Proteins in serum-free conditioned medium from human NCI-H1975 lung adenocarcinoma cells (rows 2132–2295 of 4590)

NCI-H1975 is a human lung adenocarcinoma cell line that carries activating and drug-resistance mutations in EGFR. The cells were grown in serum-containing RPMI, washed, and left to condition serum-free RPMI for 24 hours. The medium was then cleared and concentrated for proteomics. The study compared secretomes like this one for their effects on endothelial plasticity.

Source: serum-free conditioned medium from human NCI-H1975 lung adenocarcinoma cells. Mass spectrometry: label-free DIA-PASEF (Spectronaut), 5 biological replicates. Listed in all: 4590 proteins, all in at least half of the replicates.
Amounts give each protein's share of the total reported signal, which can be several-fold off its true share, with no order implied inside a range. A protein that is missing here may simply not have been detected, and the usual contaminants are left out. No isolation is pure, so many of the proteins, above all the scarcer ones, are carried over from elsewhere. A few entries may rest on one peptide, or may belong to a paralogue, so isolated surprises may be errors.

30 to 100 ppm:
- ACAP2 Arf-GAP with coiled-coil, ANK repeat and PH domain-containing protein 2
- ACP6 Lysophosphatidic acid phosphatase type 6
- ADD3 Gamma-adducin
- AGL Glycogen debranching enzyme
- AHCYL1 S-adenosylhomocysteine hydrolase-like protein 1
- AIDA Axin interactor, dorsalization-associated protein
- AP3S1 AP-3 complex subunit sigma-1
- ARHGEF2 Rho guanine nucleotide exchange factor 2
- AVL9 Late secretory pathway protein AVL9 homolog
- B3GALNT1 UDP-GalNAc:beta-1,3-N-acetylgalactosaminyltransferase 1
- B3GAT3 Galactosylgalactosylxylosylprotein 3-beta-glucuronosyltransferase 3
- B4GALT3 Beta-1,4-galactosyltransferase 3
- BHMT Betaine--homocysteine S-methyltransferase 1
- BICD2 Protein bicaudal D homolog 2
- BLOC1S2 Biogenesis of lysosome-related organelles complex 1 subunit 2
- BRCC3 Lys-63-specific deubiquitinase BRCC36
- C1QTNF6 Complement C1q tumor necrosis factor-related protein 6
- C9orf78 Splicing factor C9orf78
- CA11 Carbonic anhydrase-related protein 11
- CASP8 Caspase-8
- CD320 CD320 antigen
- CDC34 Ubiquitin-conjugating enzyme E2 R1
- CETN2 Centrin-2
- CGAS Cyclic GMP-AMP synthase
- CHST15 Carbohydrate sulfotransferase 15
- CKS1B Cyclin-dependent kinases regulatory subunit 1
- CNOT3 CCR4-NOT transcription complex subunit 3
- CNTN1 Contactin-1
- COA6 Cytochrome c oxidase assembly factor 6 homolog
- COASY Bifunctional coenzyme A synthase
- COL5A2 Collagen alpha-2(V) chain
- COPRS Coordinator of PRMT5 and differentiation stimulator
- CSK Tyrosine-protein kinase CSK
- DCPS m7GpppX diphosphatase
- DLAT Dihydrolipoyllysine-residue acetyltransferase component of pyruvate dehydrogenase complex, mitochondrial
- DNAAF10 Dynein axonemal assembly factor 10
- DNAAF5 Dynein axonemal assembly factor 5
- DNAJC2 DnaJ homolog subfamily C member 2
- DTD1 D-aminoacyl-tRNA deacylase 1
- EFCAB14 EF-hand calcium-binding domain-containing protein 14
- EMD Emerin
- EML2 Echinoderm microtubule-associated protein-like 2
- ENO2 Gamma-enolase
- EPHA4 Ephrin type-A receptor 4
- EPHB3 Ephrin type-B receptor 3
- ERBIN Erbin
- EXOSC2 Exosome complex component RRP4
- EXOSC9 Exosome complex component RRP45
- FAM98A Protein FAM98A
- FAT1 Protocadherin Fat 1
- FGFRL1 Fibroblast growth factor receptor-like 1
- FN3KRP Ketosamine-3-kinase
- FNTB Protein farnesyltransferase subunit beta
- GEMIN6 Gem-associated protein 6
- GFM1 Elongation factor G, mitochondrial
- GMPPA Mannose-1-phosphate guanylyltransferase regulatory subunit alpha
- GOLGA3 Golgin subfamily A member 3
- GPRC5A Retinoic acid-induced protein 3
- HPCAL1 Hippocalcin-like protein 1
- HSD17B10 3-hydroxyacyl-CoA dehydrogenase type-2
- HSPA14 Heat shock 70 kDa protein 14
- IGSF8 Immunoglobulin superfamily member 8
- IL13RA1 Interleukin-13 receptor subunit alpha-1
- ILKAP Integrin-linked kinase-associated serine/threonine phosphatase 2C
- KPNA3 Importin subunit alpha-4
- LAGE3 EKC/KEOPS complex subunit LAGE3
- LRBA Lipopolysaccharide-responsive and beige-like anchor protein
- LTBP4 Latent-transforming growth factor beta-binding protein 4
- LUC7L2 Putative RNA-binding protein Luc7-like 2
- MAPK13 Mitogen-activated protein kinase 13
- MAPK3 Mitogen-activated protein kinase 3
- MCMBP Mini-chromosome maintenance complex-binding protein
- MDC1 Mediator of DNA damage checkpoint protein 1
- MID1 E3 ubiquitin-protein ligase Midline-1
- MINDY3 Ubiquitin carboxyl-terminal hydrolase MINDY-3
- MIPEP Mitochondrial intermediate peptidase
- MLEC Malectin
- MOB1B/MOB1A MOB kinase activator 1B
- MORF4L2 Mortality factor 4-like protein 2
- MRC2 C-type mannose receptor 2
- MST1R Macrophage-stimulating protein receptor
- MTAP S-methyl-5'-thioadenosine phosphorylase
- MYO1C Unconventional myosin-Ic
- NAGPA N-acetylglucosamine-1-phosphodiester alpha-N-acetylglucosaminidase
- NBN Nibrin
- NCAPH Condensin complex subunit 2
- NECAP1 Adaptin ear-binding coat-associated protein 1
- NELFA Negative elongation factor A
- NHSL3 NHS-like protein 3
- NLE1 Notchless protein homolog 1
- NOP56 Nucleolar protein 56
- NUP214 Nuclear pore complex protein Nup214
- OGN Mimecan
- OPA1 Dynamin-like GTPase OPA1, mitochondrial
- PCDHA7/PCDHA6/PCDHA4/… Protocadherin alpha-7
- PCDHB16 Protocadherin beta-16
- PCDHB8 Protocadherin beta-8
- PDHB Pyruvate dehydrogenase E1 component subunit beta, mitochondrial
- PEX19 Peroxisomal biogenesis factor 19
- PFKL ATP-dependent 6-phosphofructokinase, liver type
- PHF3 PHD finger protein 3
- PKN2 Serine/threonine-protein kinase N2
- PLD3 5'-3' exonuclease PLD3
- PLK1 Serine/threonine-protein kinase PLK1
- PLRG1 Pleiotropic regulator 1
- PLXNA1 Plexin-A1
- POLR2E DNA-directed RNA polymerases I, II, and III subunit RPABC1
- POSTN Periostin
- PPA2 Inorganic pyrophosphatase 2, mitochondrial
- PPP1CC Serine/threonine-protein phosphatase PP1-gamma catalytic subunit
- PPP4R3B Serine/threonine-protein phosphatase 4 regulatory subunit 3B
- QTRT2 Queuine tRNA-ribosyltransferase accessory subunit 2
- RAB22A Ras-related protein Rab-22A
- RALY RNA-binding protein Raly
- RAP1A Ras-related protein Rap-1A
- RETREG3 Reticulophagy regulator 3
- RGS10 Regulator of G-protein signaling 10
- RPS4Y1 Small ribosomal subunit protein eS4, Y isoform 1
- RRAGC Ras-related GTP-binding protein C
- RTBDN Retbindin
- RTCA RNA 3'-terminal phosphate cyclase
- SCRIB Protein scribble homolog
- SEPTIN10 Septin-10
- SERF2 Small EDRK-rich factor 2
- SERINC5 Serine incorporator 5
- SLC7A6 Y+L amino acid transporter 2
- SLK STE20-like serine/threonine-protein kinase
- SMAP1 Stromal membrane-associated protein 1
- SMC1A Structural maintenance of chromosomes protein 1A
- SMPD1 Sphingomyelin phosphodiesterase
- SMPDL3B Acid sphingomyelinase-like phosphodiesterase 3b
- SNAP29 Synaptosomal-associated protein 29
- SNX5 Sorting nexin-5
- SNX6 Sorting nexin-6
- SNX9 Sorting nexin-9
- SPP2 Secreted phosphoprotein 24
- SRSF5 Serine/arginine-rich splicing factor 5
- STAM Signal transducing adapter molecule 1
- STAT3 Signal transducer and activator of transcription 3
- STRN3 Striatin-3
- STX4 Syntaxin-4
- STXBP3 Syntaxin-binding protein 3
- SUCLG2 Succinate--CoA ligase [GDP-forming] subunit beta, mitochondrial
- TBCD Tubulin-specific chaperone D
- TCOF1 Treacle protein
- TIMM8B Mitochondrial import inner membrane translocase subunit Tim8 B
- TOP2A DNA topoisomerase 2-alpha
- TOR1AIP2 Torsin-1A-interacting protein 2
- TOR4A Torsin-4A
- TRA2A Transformer-2 protein homolog alpha
- TSC22D1 TSC22 domain family protein 1
- TTC19 Tetratricopeptide repeat protein 19, mitochondrial
- UBAP2L Ubiquitin-associated protein 2-like
- UBE2T Ubiquitin-conjugating enzyme E2 T
- UQCC3 Ubiquinol-cytochrome-c reductase complex assembly factor 3
- VAMP8 Vesicle-associated membrane protein 8
- VPS4A Vacuolar protein sorting-associated protein 4A
- VTI1B Vesicle transport through interaction with t-SNAREs homolog 1B
- WASL Actin nucleation-promoting factor WASL
- WDR89 WD repeat-containing protein 89
- XPNPEP3 Xaa-Pro aminopeptidase 3
- XPO7 Exportin-7
- XRCC4 DNA repair protein XRCC4
- ZC3H15 Zinc finger CCCH domain-containing protein 15